Title: SRSF2 Serine and arginine rich splicing factor 2 in Chlorocebus sabaeus

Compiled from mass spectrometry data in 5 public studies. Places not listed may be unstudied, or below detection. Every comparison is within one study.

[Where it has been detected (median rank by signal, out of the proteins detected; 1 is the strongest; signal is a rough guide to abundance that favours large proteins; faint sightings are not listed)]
COS-7 cells; #800 of 7900 (1 study)
Vero E6 cells (Chlorocebus sabaeus with Severe acute respiratory syndrome coronavirus 2); #680 of 4300 (4 studies, 290 to 2800)
Vero E6 cells; #1700 of 5100 (2 studies, 370 to 3000)